Title: At3g02770 (Putative 4-hydroxy-4-methyl-2-oxoglutarate aldolase 1) in Arabidopsis thaliana

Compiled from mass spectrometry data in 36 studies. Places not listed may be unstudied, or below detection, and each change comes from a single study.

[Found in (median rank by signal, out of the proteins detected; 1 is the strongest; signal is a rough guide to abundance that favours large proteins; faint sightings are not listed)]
seed | #1100 of 7800 (1 study)
root | #1100 of 6600 (5 studies, 760 to 1900)
dry seed | #1100 of 2800 (1 study)
rosette | #1500 of 4000 (2 studies, 1400 to 1600)
shoot | #2000 of 5200 (4 studies, 630 to 2200)
seedling (Arabidopsis thaliana with Actinacidiphila bryophytorum) | #1300 of 2400 (1 study)
leaf | #1600 of 3100 (7 studies, 440 to 2200)
seedling (Arabidopsis thaliana with Actinacidiphila cocklensis) | #1400 of 2400 (1 study)
seedling | #2100 of 4500 (12 studies, middle half 1400 to 2500)
leaf epidermis (Arabidopsis thaliana with Fusarium graminearum) | #1900 of 3600 (1 study)
whole plant | #2400 of 4600 (4 studies, 1500 to 2900)
cell suspension culture | #2700 of 4800 (1 study)

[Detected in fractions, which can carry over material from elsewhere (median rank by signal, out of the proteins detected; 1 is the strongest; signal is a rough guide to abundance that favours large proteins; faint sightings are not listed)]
hypocotyl, cytosol | #340 of 2900 (1 study)
seed, monosomes | #1000 of 5900 (1 study)
seed, polysomes | #1700 of 6400 (1 study)

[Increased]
Cvi-0 vs Col-0, imbibed seeds, monosomal fraction, in seeds of Arabidopsis thaliana accession Cvi-0 vs seeds of Arabidopsis thaliana accession Col-0: 4.9x (n=3)
Cvi-0 vs Col-0, imbibed seeds, polysomal fraction, in seeds of Arabidopsis thaliana accession Cvi-0 vs seeds of Arabidopsis thaliana accession Col-0: 3.4x (n=3)
snap33-1 mutant vs wild type, in 12-day-old Arabidopsis thaliana seedlings: 2.2x (n=3)
var1-1 mutant vs wild type, under cold stress at 12 °C, in whole Arabidopsis thaliana plants: 1.8x (n=3)
nitrogen starvation vs control with nitrogen, in atg5 knockout, in Arabidopsis thaliana plants: 1.5x (n=4)
nitrogen starvation vs control with nitrogen, in atg7 knockout, in Arabidopsis thaliana plants: 1.8x (n=4)
nitrogen starvation vs control with nitrogen, in atg8 nine-gene mutant, in Arabidopsis thaliana plants: 1.8x (n=4)